Tb927.1.3390 Eukaryotic protein of unknown function (DUF866), putative, Trypanosoma brucei

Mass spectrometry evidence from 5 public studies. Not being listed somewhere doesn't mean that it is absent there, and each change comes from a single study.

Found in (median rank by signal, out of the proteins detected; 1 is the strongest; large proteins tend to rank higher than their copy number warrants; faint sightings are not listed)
* bloodstream form — #1200 of 3900 (1 study)
* cultured cells — #1300 of 3600 (3 studies, 1200 to 1300)
* bloodstream-form parasites (Trypanosoma brucei brucei with Mus musculus) — #2500 of 5300 (1 study)